# cafA – Cytoplasmic filament protein, Yersinia pestis [A0A3G5L871]

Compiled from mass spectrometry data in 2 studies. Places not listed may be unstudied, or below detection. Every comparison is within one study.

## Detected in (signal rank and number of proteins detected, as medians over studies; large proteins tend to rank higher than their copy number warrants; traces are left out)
- cultured cells  no. 710 of 1600 (1 study)

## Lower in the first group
- Yersinia pestis KIM10+ grown in LB broth at 21 °C to mid-exponential phase; hdfR deletion vs wild type, grown at 21 °C: 1.7x (n=5)
- Yersinia pestis KIM10+ grown in LB broth at 37 °C to mid-exponential phase; hdfR deletion vs wild type, grown at 37 °C: 2.1x (n=5)